# Sus scrofa XP_005653783.1 (myosin-binding protein H isoform X1)

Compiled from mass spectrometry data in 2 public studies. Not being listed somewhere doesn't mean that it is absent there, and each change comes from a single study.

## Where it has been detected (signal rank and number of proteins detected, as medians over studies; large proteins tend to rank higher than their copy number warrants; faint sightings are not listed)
• biceps femoris muscle	no. 70 of 910 (1 study)
• triceps brachii muscle	no. 87 of 950 (1 study)
• skeletal muscle (upper arm)	no. 180 of 1600 (1 study)
• skeletal muscle (thigh)	no. 200 of 1700 (1 study)
• skeletal muscle	no. 220 of 1800 (2 studies, 190 to 260)

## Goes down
• DMD exon 52 deletion vs wild type, 4 months old — skeletal muscle of domestic pigs — 3x (n=4)
• DMD exon 52 deletion vs wild type, older than 6 months — skeletal muscle of domestic pigs — 4.9x (n=2)